## Negative-mode polar metabolite changes in human MDA-MB-231 breast cancer cells overexpressing the hSPAR C-terminal domain

hSPAR-C is the cytoplasmic C-terminal domain of the human micropeptide hSPAR, which the study reports is sufficient to restrict glutamine uptake and inhibit mTORC1 in breast cancer cells. MDA-MB-231 cells were transiently transfected with hSPAR-C or empty vector for 48 hours, and acidic polar metabolites were measured in negative ion mode.

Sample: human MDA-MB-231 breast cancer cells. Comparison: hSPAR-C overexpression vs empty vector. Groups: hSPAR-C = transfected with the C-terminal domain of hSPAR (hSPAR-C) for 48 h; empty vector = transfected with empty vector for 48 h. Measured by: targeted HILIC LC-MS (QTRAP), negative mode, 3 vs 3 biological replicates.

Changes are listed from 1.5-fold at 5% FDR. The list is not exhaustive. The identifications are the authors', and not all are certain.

Of 2 compounds compared, none was higher and 2 lower in “hSPAR-C” than in “empty vector”.

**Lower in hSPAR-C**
Succinic acid; 7.8×
Taurine; 3.3×

Succinate, a TCA-cycle intermediate that glutamine-dependent cancer cells often derive from glutamine, drops nearly eightfold, and taurine decreases about threefold.